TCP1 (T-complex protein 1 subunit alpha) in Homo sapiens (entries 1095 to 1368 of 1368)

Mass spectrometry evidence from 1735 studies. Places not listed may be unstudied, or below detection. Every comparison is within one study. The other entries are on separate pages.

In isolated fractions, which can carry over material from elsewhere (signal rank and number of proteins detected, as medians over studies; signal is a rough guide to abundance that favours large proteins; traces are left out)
  16HBE14o- cells, microvesicles	rank 330 of 3800 (1 study)
  NBL-S cells, plasma membrane	rank 380 of 4800 (1 study)
  breast cancer bone metastatic cells, Dact1 condensates	rank 180 of 1100 (1 study)
  HNSCC cell lines, culture medium	rank 300 of 3000 (1 study)
  breast adipose tissue, extracellular vesicles	rank 260 of 2300 (1 study)
  pancreatic cancer stem cells, culture medium	rank 210 of 1400 (1 study)
  SUP-B15 cells, cell surface	rank 270 of 2300 (1 study)
  MDA-MB-231 cells, sheddome supernatant	rank 250 of 2100 (1 study)
  HEK293 cells, culture medium	rank 240 of 1900 (2 studies, 110 to 380)
  neuroblastoma tumoroids, culture medium	rank 200 of 1200 (1 study)
  BV-173 cells, cell surface	rank 280 of 2500 (1 study)
  SH-SY5Y cells, mitochondria	rank 310 of 3000 (1 study)
  NCI-H2081 cells, culture medium	rank 210 of 1400 (1 study)
  spinal cord, synaptoneurosomes	rank 430 of 5500 (1 study)
  trophectoderm stem cells, extracellular vesicles	rank 270 of 2300 (1 study)
  A549 cells, culture medium	rank 310 of 2900 (2 studies, 160 to 460)
  A431 cells, culture medium	rank 200 of 1100 (1 study)
  A549 cells, early endosomes (Homo sapiens with Influenza A virus)	rank 500 of 7400 (1 study)
  NB-EBC1 cells, plasma membrane	rank 420 of 5000 (1 study)
  SHEP21N cells, membranes	rank 330 of 3200 (1 study)
  fibroblasts, nucleus (Homo sapiens with Murine respirovirus)	rank 480 of 6600 (1 study)
  HD-MB03 cells, nucleus	rank 280 of 2200 (1 study)
  SW480 cells, culture medium	rank 360 of 3700 (2 studies, 180 to 540)
  HEK293 cells, mitochondria	rank 330 of 3100 (6 studies, 160 to 830)
  hemodialysis filter membrane eluate, eluate	rank 190 of 1000 (1 study)
  HCT116 cells, mitochondria	rank 320 of 2700 (1 study)
  liver, microsomes	rank 380 of 3800 (1 study)
  TOM-1 cells, cell surface	rank 300 of 2300 (1 study)
  glioblastoma cells, mitochondria-associated membranes	rank 530 of 7500 (1 study)
  CD8+ T cells, extracellular vesicles	rank 150 of 580 (1 study)
  cardiac progenitor cells, extracellular vesicles	rank 190 of 960 (2 studies, 170 to 210)
  U2OS cells, nucleus	rank 340 of 3100 (1 study)
  endothelial cells, soluble fraction	rank 140 of 530 (1 study)
  H1975 cells, culture medium	rank 220 of 1200 (1 study)
  HEK293F cells, microsomes	rank 380 of 3500 (1 study)
  REH cells, cell surface	rank 300 of 2300 (1 study)
  fibroblasts, nucleus	rank 520 of 6600 (1 study)
  dental pulp stem cells, culture medium	rank 300 of 2300 (1 study)
  16HBE14o- cells, microvesicles (Homo sapiens with Mycobacteroides abscessus)	rank 430 of 4500 (1 study)
  Caco-2 cells, culture medium	rank 290 of 2100 (2 studies, 260 to 320)
  BEAS-2B cells, nucleus	rank 380 of 3600 (1 study)
  HEK293 cells, exported nanoparticle-condensate complexes	rank 320 of 2500 (1 study)
  SU-DHL-5 cells, chromatin	rank 380 of 3400 (1 study)
  keratinocytes, integrin adhesion complexes	rank 250 of 1500 (1 study)
  lung fibroblasts, extracellular matrix	rank 190 of 850 (1 study)
  regulatory T cells, extracellular vesicles	rank 190 of 840 (1 study)
  prefrontal cortex, extracellular vesicles	rank 190 of 820 (1 study)
  seminal plasma, extracellular vesicles	rank 310 of 2200 (1 study)
  HaCaT cells, culture medium	rank 230 of 1100 (1 study)
  myotubes, culture medium	rank 340 of 2500 (1 study)
  hippocampus, extracellular vesicles	rank 200 of 870 (1 study)
  LS1034 cells, culture medium	rank 520 of 5700 (1 study)
  SH-SY5Y cells, cell surface	rank 330 of 2300 (1 study)
  A549 cells, late endosomes (Homo sapiens with Influenza A virus)	rank 590 of 7200 (1 study)
  KBM-7 cells, chromatin	rank 400 of 3200 (1 study)
  fibroblasts, mitochondria-enriched membranes	rank 390 of 3100 (1 study)
  endometrial tumor, extracellular vesicles	rank 210 of 900 (1 study)
  786-O cells, extracellular vesicles	rank 190 of 690 (1 study)
  pancreatic stellate cells, cell surface	rank 300 of 1800 (1 study)
  KG-1a cells, SMA-resistant membranes	rank 370 of 2700 (1 study)
  HEK293T cells, lysosomes	rank 380 of 2700 (1 study)
  Huh7 cells, nucleus	rank 470 of 4200 (1 study)
  U2OS cells, SDS-insoluble fraction	rank 230 of 1000 (1 study)
  platelets, secretome	rank 320 of 1900 (1 study)
  natural killer cells, extracellular vesicles	rank 200 of 700 (1 study)
  bronchial epithelial cells, mucus	rank 460 of 4000 (1 study)
  HEK293 cells, nucleoplasm	rank 450 of 3700 (2 studies, 350 to 550)
  SEM cells, cell surface	rank 360 of 2400 (1 study)
  K562 cells, lysosomes	rank 470 of 3700 (1 study)
  HL-60 cells, SMA-resistant membranes	rank 280 of 1400 (1 study)
  NCCIT cells, membranes	rank 450 of 3400 (1 study)
  AC16 cells, extracellular vesicles	rank 340 of 2000 (1 study)
  nasal epithelial cells, mucus	rank 480 of 4000 (1 study)
  RPE1 cells, chromatin	rank 520 of 4600 (1 study)
  placenta, extracellular matrix	rank 260 of 1100 (1 study)
  MM.1S cells, cell surface	rank 420 of 2900 (1 study)
  omentum, extracellular matrix	rank 210 of 730 (1 study)
  induced pluripotent stem cells, culture medium	rank 310 of 1600 (1 study)
  retina, RIPA buffer extract	rank 530 of 4600 (1 study)
  mesenchymal stromal cells, extracellular vesicles	rank 370 of 2200 (1 study)
  T24 cells, extracellular matrix	rank 240 of 880 (1 study)
  neuroblastoma xenograft, plasma membrane	rank 520 of 4300 (1 study)
  ARPE-19 cells, early endosomes	rank 410 of 2600 (1 study)
  3D bone model, culture medium	rank 390 of 2300 (1 study)
  ASC52telo cells, extracellular vesicles	rank 510 of 3700 (1 study)
  cerebral organoids, extracellular vesicles	rank 300 of 1300 (1 study)
  umbilical vein endothelial cells, mitochondria	rank 450 of 2900 (1 study)
  HCC4018 cells, culture medium	rank 320 of 1500 (1 study)
  keratinocytes, culture medium	rank 340 of 1600 (1 study)
  retinal pigment epithelium, mitochondria-enriched fraction	rank 550 of 4100 (1 study)
  SK-N-BE(2)-C cells, plasma membrane	rank 600 of 4900 (1 study)
  skin, cellular extract	rank 330 of 1500 (1 study)
  U2OS cells, mitochondria	rank 400 of 2100 (1 study)
  caudate nucleus, extracellular vesicles	rank 250 of 840 (1 study)
  THP-1 macrophages, culture medium	rank 270 of 970 (3 studies, 120 to 280)
  brain, sarkosyl-insoluble fraction	rank 430 of 2500 (1 study)
  amniotic fluid, extracellular vesicles	rank 560 of 4100 (2 studies, 360 to 750)
  white matter, extracellular vesicles	rank 510 of 3500 (1 study)
  HEK293F cells, sucrose cushion pellet	rank 400 of 2000 (1 study)
  Jurkat cells, SMA-resistant membranes	rank 340 of 1500 (1 study)
  lung, soluble fraction	rank 420 of 2300 (1 study)
  Kelly cells, plasma membrane	rank 520 of 3400 (1 study)
  retina, lysis buffer extract	rank 590 of 4400 (1 study)
  HL-60 cells, nucleus	rank 330 of 1300 (1 study)
  aorta, heparin cation exchange peak	rank 390 of 1900 (1 study)
  HEK293 cells, polysome fractions 9-10	rank 480 of 2900 (1 study)
  HBEC34-KT cells, culture medium	rank 340 of 1400 (1 study)
  Man-13 embryonic stem cells, culture medium	rank 440 of 2300 (1 study)
  umbilical vein endothelial cells, mitochondria (Homo sapiens with Acinetobacter baumannii)	rank 460 of 2600 (1 study)
  plasma cells, cell surface	rank 550 of 3500 (1 study)
  HepG2 cells, culture medium	rank 320 of 1100 (1 study)
  HF-TERT fibroblasts, cell surface (Homo sapiens with human cytomegalovirus)	rank 390 of 1700 (1 study)
  SH-SY5Y cells, plasma membrane	rank 640 of 4600 (1 study)
  THP-1 cells, culture medium	rank 420 of 2000 (1 study)
  fibroblasts, culture medium	rank 350 of 1300 (1 study)
  metastatic melanoma tissue, extracellular vesicles	rank 750 of 6000 (1 study)
  MCF10A cells, extracellular vesicles	rank 380 of 1500 (2 studies, 300 to 450)
  circulating angiogenic cells, culture medium	rank 320 of 1100 (1 study)
  neutrophils, cytosol	rank 380 of 1500 (1 study)
  brain microvessels, microvessels	rank 400 of 1600 (1 study)
  RPE-1 cells, cell-derived extracellular matrix	rank 350 of 1200 (1 study)
  NLF cells, plasma membrane	rank 660 of 4300 (1 study)
  aorta, whole extract	rank 450 of 2000 (1 study)
  appendix, lysosome-enriched fraction	rank 470 of 2100 (1 study)
  aorta, anion exchange late peak	rank 420 of 1700 (1 study)
  OMM2.5 cells, extracellular vesicles	rank 410 of 1600 (1 study)
  HEK293T cells, mitochondria	rank 550 of 2800 (1 study)
  brain white matter, myelin	rank 700 of 4600 (1 study)
  induced pluripotent stem cells, mitochondria-enriched membranes	rank 600 of 3300 (1 study)
  HEK293F cells, nucleus	rank 750 of 5100 (1 study)
  substantia nigra, neuromelanin granules	rank 450 of 1800 (1 study)
  stem cells from human exfoliated deciduous teeth, culture medium	rank 510 of 2100 (1 study)
  cerebral cortex, sarkosyl-insoluble fraction	rank 470 of 1800 (1 study)
  adipocytes, culture medium	rank 440 of 1600 (1 study)
  liver, low-speed pellet	rank 680 of 3600 (1 study)
  WI-26 fibroblasts, culture medium	rank 510 of 2000 (1 study)
  blood plasma, depleted of abundant proteins	rank 740 of 3900 (2 studies, 550 to 940)
  U2OS cells, microtubule-enriched residue	rank 630 of 2800 (1 study)
  middle frontal gyrus, membranes	rank 480 of 1700 (1 study)
  glomerulus, cellular fraction	rank 560 of 2300 (1 study)
  skin, amyloid fibril extract	rank 510 of 1900 (1 study)
  hippocampus, RIPA buffer extract	rank 780 of 4200 (1 study)
  HEK293 cells, Sarkosyl-soluble fraction	rank 700 of 3300 (1 study)
  Caco-2 cells, membranes	rank 630 of 2600 (1 study)
  HEK293 cells, chromatin	rank 830 of 4500 (1 study)
  RPE1 cells, DNA-protein cross-links	rank 580 of 2200 (1 study)
  DOK cells, migrasomes	rank 600 of 2300 (1 study)
  ascites, extracellular vesicles	rank 620 of 2400 (2 studies, 410 to 830)
  K562 cells, mitochondria insoluble fraction	rank 670 of 2700 (1 study)
  HAP1 cells, mitochondria	rank 740 of 2700 (1 study)
  myoblasts, membranes	rank 840 of 3000 (1 study)
  MRC-5 cells, membranes	rank 820 of 2800 (1 study)
  foreskin fibroblasts, nucleus	rank 1100 of 4500 (1 study)
  hippocampus, lysis buffer extract	rank 1100 of 4300 (1 study)
  SK-N-AS cells, plasma membrane	rank 1200 of 4400 (1 study)

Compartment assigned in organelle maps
  cytoplasm	MRC-5 cells, fibroblasts, HCT116 cells
  cytosol	NCI-H1568 cells, NCI-H1975 cells, NCI-H2009 cells, NCI-H727 cells, HFFF2 cells, THP-1 cells, iNeurons

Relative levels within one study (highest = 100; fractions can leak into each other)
  EBV B lymphoblastoid cells cell surface 100, RS4;11 cells cell surface 71, KOPN-8 cells cell surface 57, BEL-1 cells cell surface 46, down to SEM cells cell surface 31
  HEL92.1.7 cells 100, EOL-1 cells 94, U-937 cells 92, HL-60 cells 91, down to ML-2 cells 31
  A375 cells 100, SK-MEL-1 cells 72, RPMI-7951 cells 69, SK-MEL-3 cells 61, down to SH-4 cells 41
  MDA-MB-231 cells extracellular vesicles 100, MDA-MB-453 cells extracellular vesicles 50, ZR-75 cells extracellular vesicles 37, MCF7 cells extracellular vesicles 13
  COR-L24 cells 100, KYSE-270 cells 64, TT cells 51, SU.86.86 cells 46
  fractions of trophectoderm stem cells: whole 100, extracellular vesicles 66, nanovesicles 18
  Jurkat cells 100, HEK293T cells 76, CAL-33 cells 63, SK-N-AS cells 30
  K562 cells 100, Jurkat cells 95, A431 cells 88, NCI-H1975 cells 69, down to MCF7 cells 43
  PANC-1 cells 100, HPAC cells 82, AsPC-1 cells 62, MIA PaCa-2 cells 61, down to SW1990 cells 36
  PANC-1 cells 100, PANC-1 and stellate cell co-culture 72, pancreatic stellate cells 11
  PANC-1 cells 100, PANC-1 and stellate cell co-culture 88, pancreatic stellate cells 29
  ES-2 cells 100, IGROV1 cells 78, OVSAHO cells 76, JHOC-5 cells 76, down to A2780 cells 41
  fractions of neural stem cells: cytosol 100, whole 98, nucleus 34
  fractions of HEK293T cells: microsomes 100, whole 63, REEP5-positive ER membrane vesicles 31
  fractions of MDA-MB-231 cells: small extracellular vesicles 100, blebbisomes 56, large extracellular vesicles 52, motile vesicles 43

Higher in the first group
  PeS-9 (4 µM, 48 h) vs DMSO vehicle [human 22Rv1 prostate cancer cells]: 1.9-fold (n=3)
  EBV infection (4 days) vs uninfected [primary B cells isolated from human peripheral blood and cultured]: 1.4-fold (n=3)
  SARS-CoV-2 infection (24 h) vs mock [human Calu-3 cells]: 1.8-fold (n=3)
  0.1% blood spike-in vs no blood [cerebrospinal fluid from human donors]: 93-fold (n=4)
  1% blood spike-in vs no blood [cerebrospinal fluid from human donors]: 1000-fold (n=4)
  colon tumour vs non-tumour mucosa [extracellular vesicles isolated from the interstitium of human colon tissue]: 1.5-fold (n=10)
  V8 protease (24 h) vs vehicle control [culture medium of human HaCaT keratinocytes]: 2.3-fold (n=5)
  Httex1 72Q-GFP vs GFP alone [urea-soluble insoluble fraction of human HEK293 cells transfected with huntingtin exon 1 constructs]: 2-fold (n=3)
  MG132 vs DMSO in complete medium [human HEK293T cells]: 1.5-fold (n=4)
  MG132 vs DMSO in cysteine-free medium [human HEK293T cells]: 2.3-fold (n=4)
  HNF4A DNA-binding domain deletion vs wild type, at day 9 [hepatic progenitor cells (day 9 of differentiation) derived from human embryonic stem cells]: 3.4-fold (n=4)
  HNF4A SUMO consensus motif mutant (K365R, D367A) vs wild type, at day 9 [hepatic progenitor cells (day 9 of differentiation) derived from human embryonic stem cells]: 2.6-fold (n=4)
  HNF4A DNA-binding domain deletion vs wild type, at day 16 [immature hepatocytes (day 16 of differentiation) derived from human embryonic stem cells]: 3.2-fold (n=4)
  25 µM mitragynine (24 h) vs DMSO vehicle [human HT-29 colorectal adenocarcinoma cells]: 1.6-fold (n=5)
  JC polyomavirus infection (day 28) vs mock infection [small extracellular vesicles from the supernatant of human iPSC-derived astrocytes]: 1.9-fold (n=4)
  day 60 vs day 5 of maturation, cTnC D65A mutant [human iPSC-derived cardiomyocytes]: 1.7-fold (n=3)
  chronic BRAF-inhibitor resistant vs parental, both DMSO-treated [human K029A melanoma cells]: 1.6-fold (n=3)
  ATP6V1E1 knockdown vs non-targeting control [lysosomes isolated by Lyso-IP from human K562 CRISPRi cells (total lysosomal extract)]: 2-fold (n=3)
  lung adenocarcinoma vs matched adjacent normal lung [surgically resected lung tissue from lung adenocarcinoma patients]: 1.6-fold (n=22)
  day 10 vs day 1 of differentiation, with IGF1 [primary human myotubes differentiated in culture from skeletal muscle myoblasts in serum-free medium]: 1.6-fold (n=4)
  cisplatin-induced drug-resistant cells vs parental [single human PC3 prostate cancer cells]: 1.9-fold (n=72)
  signet ring carcinoma cells vs non-cancerous epithelial cells [laser-microdissected cells from formalin-fixed prostate tissue of a patient with signet ring cell carcinoma]: 1.6-fold (n=3)
  48 h after enzymatic dissociation vs undissociated monolayer [human induced pluripotent stem cell-derived retinal pigment epithelium monolayers]: 1.4-fold (n=3)
  psoriatic lesional skin vs healthy skin [skin biopsies of human volunteers and psoriasis patients]: 1.8-fold (n=5)
  lesional vs normally looking skin of psoriasis patients [skin biopsies of human volunteers and psoriasis patients]: 1.5-fold (n=5)
  recipients 4 weeks after transplantation vs donors before transplantation [urine of people in living kidney transplantation]: 2.7-fold (n=23)

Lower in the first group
  wild-type anastellin (30 µM, 24 h) vs untreated [conditioned basal media from primary human coronary artery smooth muscle cells]: 2.5-fold (n=3)
  L37AY40A mutant anastellin (30 µM, 24 h) vs untreated [conditioned basal media from primary human coronary artery smooth muscle cells]: 6.3-fold (n=3)
  STM METTL3 inhibitor vs DMSO [cultured human cells]: 1.3-fold (n=4)
  60 days of differentiation vs undifferentiated stem cells [human neocortex-derived neuroepithelial stem cell cultures]: 1.7-fold (n=3)
  90 days of differentiation vs undifferentiated stem cells [human neocortex-derived neuroepithelial stem cell cultures]: 1.6-fold (n=3)
  120 days of differentiation vs undifferentiated stem cells [human neocortex-derived neuroepithelial stem cell cultures]: 2-fold (n=2)
  LAMP2A knockdown vs control [patient-derived human glioblastoma stem cells]: 1.6-fold (n=4)
  day 12 of hepatogenic differentiation vs day 0 undifferentiated [human induced pluripotent stem cells undergoing hepatogenic differentiation]: 2.3-fold (n=4)
  day 12 of HC3X differentiation vs day 0 undifferentiated [human induced pluripotent stem cells undergoing hepatogenic differentiation]: 2.3-fold (n=4)
  day 20 of HC3X differentiation vs day 0 undifferentiated [human induced pluripotent stem cells undergoing hepatogenic differentiation]: 2.5-fold (n=4)
  induced hepatocytes vs iPSCs, both control [induced hepatocytes differentiated from human iPSCs in culture vs human induced pluripotent stem cells]: 2.2-fold (n=5)
  Ngn2-induced neurons (18 days) vs hiPSCs [human hiPSC-derived Ngn2-induced neurons vs human hiPSCs]: 1.6-fold (n=2)
  day 4 vs day 0 of neuronal differentiation [H9 human embryonic stem cells differentiating into induced neurons by NGN2 induction]: 1.3-fold (n=2)
  day 6 vs day 0 of neuronal differentiation [H9 human embryonic stem cells differentiating into induced neurons by NGN2 induction]: 1.5-fold (n=2)
  day 8 vs day 0 of neuronal differentiation [H9 human embryonic stem cells differentiating into induced neurons by NGN2 induction]: 1.3-fold (n=2)
  day 12 vs day 0 of neuronal differentiation [H9 human embryonic stem cells differentiating into induced neurons by NGN2 induction]: 1.3-fold (n=2)
  day 7 of differentiation vs day 0 iPSCs [human Ff-I01 iPSCs differentiated into hepatocyte-like cells in 2D culture]: 1.5-fold (n=3)
  day 9 of differentiation vs day 0 iPSCs [human Ff-I01 iPSCs differentiated into hepatocyte-like cells in 2D culture]: 1.6-fold (n=3)
  day 11 of differentiation vs day 0 iPSCs [human Ff-I01 iPSCs differentiated into hepatocyte-like cells in 2D culture]: 2-fold (n=3)
  day 13 of differentiation vs day 0 iPSCs [human Ff-I01 iPSCs differentiated into hepatocyte-like cells in 2D culture]: 2.7-fold (n=3); this study has 2 more such comparisons
  NEDD4 siRNA knockdown vs control siRNA [human MDA-MB-231 breast cancer cells]: 1.4-fold (n=3)
  palbociclib (7 days) vs DMSO, in serum-containing medium [human MDA-MB-231 breast cancer cells]: 1.4-fold (n=2)
  vvDD-IL2 vaccinia virus infection vs mock [human PANC-1 pancreatic carcinoma cells]: 1.6-fold (n=4)
  erythrocytes vs circulating reticulocytes [human erythrocytes isolated from peripheral blood vs human circulating reticulocytes isolated from peripheral blood]: 1.7-fold (n=4)
  day 3 vs day 0 of neuronal induction, 2D culture [human ReNcell neural stem cells differentiated into neurons]: 1.4-fold (n=2)
  day 8 vs day 0 of neuronal induction, 2D culture [human ReNcell neural stem cells differentiated into neurons]: 1.5-fold (n=2)
  day 18 vs day 0 of neuronal induction, 2D culture [human ReNcell neural stem cells differentiated into neurons]: 1.6-fold (n=2)
  differentiated vs undifferentiated, wild type [human SH-SY5Y neuroblastoma cells]: 1.7-fold (n=3)
  retinoic acid in 10% FBS for 6 days vs undifferentiated [human SH-SY5Y neuroblastoma cells]: 1.5-fold (n=3)
  oxaliplatin vs untreated, both with OGT knockdown [human SW620 colorectal cancer cells]: 1.5-fold (n=3)
  Sertoli cell only syndrome vs obstructive azoospermia with normal spermatogenesis [formalin-fixed paraffin-embedded testis biopsies from men with azoospermia]: 1.9-fold (n=9)
  temozolomide for 6 days vs untreated [human U251 glioblastoma cells under continuous temozolomide treatment]: 1.8-fold (n=5)
  temozolomide for 10 days vs untreated [human U251 glioblastoma cells under continuous temozolomide treatment]: 1.5-fold (n=5)

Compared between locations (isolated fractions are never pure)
  EV-rich SEC fraction vs bulk protein SEC fraction [Homo sapiens ascites]: 19-fold higher (n=12)
  density fraction 4 (endo-lysosomal-enriched EVs) vs fraction 1 (plasma membrane-enriched EVs) [extracellular vesicles isolated by density gradient from postmortem brain tissue of individuals with Alzheimer's disease]: 1.7-fold higher (n=8)
  density fraction 8 vs fraction 1 [extracellular vesicles isolated by density gradient from postmortem brain tissue of individuals with Alzheimer's disease]: 1.8-fold higher (n=5)
  P1 subpopulation vs unfractionated bulk sEVs [Homo sapiens cardiac progenitor cells extracellular vesicles]: 1.8-fold lower (n=4)
  nucleus vs cytosol, resting cells [Homo sapiens CD4+ T cells]: 3.4-fold lower (n=3)
  membrane/organelle fraction vs cytosol, resting cells [Homo sapiens CD4+ T cells]: 2.3-fold lower (n=3)
  supermeres vs extracellular vesicle pellet, 3D culture [conditioned medium of human DiFi colorectal cancer cells]: 5.2-fold lower (n=3)
  embryonic stem cells vs foreskin fibroblasts [Homo sapiens]: 1.5-fold higher (n=3)
  nuclear vs cytoplasmic fraction, mock-infected [Homo sapiens foreskin fibroblasts]: 3.6-fold lower (n=3)
  nuclear fraction vs cytoplasmic fraction [Homo sapiens HEK293F cells]: 7.6-fold lower (n=4)
  microsomes vs cell lysate [human HEK293T cells expressing cleavable epitope-tagged REEP5]: 1.5-fold higher (n=3)
  microsomes vs cell lysate [human HEK293T cells expressing cleavable epitope-tagged SEC61b]: 1.5-fold higher (n=3)
  liver sinusoidal endothelial cells vs hepatocytes [Homo sapiens]: 2.3-fold higher (n=3)
  MCF-7 vs HEK293 cells [Homo sapiens]: 2.5-fold lower (n=3)
  MDA-MB-231 exosomes vs MCF7 exosomes [Homo sapiens extracellular vesicles]: 7.3-fold higher (n=4)
  MoVes vs small EVs [extracellular vesicles from human MDA-MB-231 breast cancer cells]: 2.3-fold lower (n=3)
  MDA-MB-453 exosomes vs MCF7 exosomes [Homo sapiens extracellular vesicles]: 3.9-fold higher (n=4)
  nucleus vs whole cell input [human neural stem cells]: 2.8-fold lower (n=4)
  nucleus vs cytosol [human neural stem cells]: 3-fold lower (n=4)
  hSYN1::dTomato+ neurons vs SOX2::EGFP+ progenitors at day 60 [Homo sapiens]: 1.4-fold higher (n=3)
  PC3 vs 22RV1 cells, both vehicle controls in full medium [Homo sapiens]: 2-fold higher (n=2)
  small extracellular vesicles vs cell lysate [human SW480 colorectal cancer cells]: 2.4-fold lower (n=3)
  large extracellular vesicles vs cell lysate [human SW480 colorectal cancer cells]: 2.4-fold lower (n=3)
  small extracellular vesicles vs cell lysate [human SW620 colorectal cancer cells]: 3.4-fold lower (n=3)
  large extracellular vesicles vs cell lysate [human SW620 colorectal cancer cells]: 1.9-fold lower (n=3)
  extruded nanovesicles vs whole cell lysate [Homo sapiens trophectoderm stem cells]: 5.7-fold lower (n=5)

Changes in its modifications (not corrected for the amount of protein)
  K153 acetylation (P17987): HDAC3 knockout with catalytically inactive HDAC3 vs wild type [human HAP1 cells]: 1.6-fold lower (n=3)
  K243 acetylation (P17987): HDAC3 knockout with catalytically inactive HDAC3 vs wild type [human HAP1 cells]: 1.3-fold lower (n=3)
  K272 acetylation (P17987): KANSL2 knockout vs wild type [human JJN3 multiple myeloma cells]: 1.3-fold lower (n=4)
  K365 acetylation (P17987): HDAC3 knockout with catalytically inactive HDAC3 vs wild type [human HAP1 cells]: 1.5-fold lower (n=3)
  S544 phosphorylation (P17987): SARS-CoV-2 infection (24 h) vs mock [human A549-ACE2 cells]: 1.9-fold higher (n=3)
  S544 phosphorylation (P17987): monkeypox virus infection (12 h) vs mock [human foreskin fibroblast HFF-1 cells]: 4.3-fold higher (n=5)
  S544 phosphorylation (P17987): monkeypox virus infection (24 h) vs mock [human foreskin fibroblast HFF-1 cells]: 11-fold higher (n=5)
  S544 phosphorylation (P17987): activation for 6 h vs unstimulated [human Jurkat T cells]: 1.7-fold lower (n=3)
  S544 phosphorylation (P17987): cisplatin for 24 h vs untreated, V5 control cells [human OVCAR5 ovarian cancer cells]: 2.7-fold lower (n=4)
  S544 phosphorylation (P17987): cisplatin for 24 h vs untreated, V5-CT45 cells [human OVCAR5 ovarian cancer cells]: 2.1-fold lower (n=4)
  S544 phosphorylation (P17987): vvDD-IL2 vaccinia virus infection vs mock [human PANC-1 pancreatic carcinoma cells]: 1.3-fold higher (n=4)
  S551 phosphorylation (P17987): CRP-XL (10 µg/ml, 5 min) vs resting [washed blood platelets from healthy adult volunteers]: 1.3-fold lower (n=5)
  S551 phosphorylation (P17987): monkeypox virus infection (24 h) vs mock [human foreskin fibroblast HFF-1 cells]: 25-fold higher (n=5)
  S551 phosphorylation (P17987): cisplatin for 24 h vs untreated, V5-CT45 cells [human OVCAR5 ovarian cancer cells]: 2.8-fold lower (n=4)
  S551 phosphorylation (P17987): vvDD-IL2 vaccinia virus infection vs mock [human PANC-1 pancreatic carcinoma cells]: 2.5-fold higher (n=4)
  S551 phosphorylation (P17987): MRTX1257 (24 h) vs DMSO [human SW837 colorectal cancer cells]: 1.5-fold lower (n=4)
  Y545 phosphorylation (P17987): MRTX1257 (72 h) vs DMSO [human SW837 colorectal cancer cells]: 1.4-fold lower (n=4)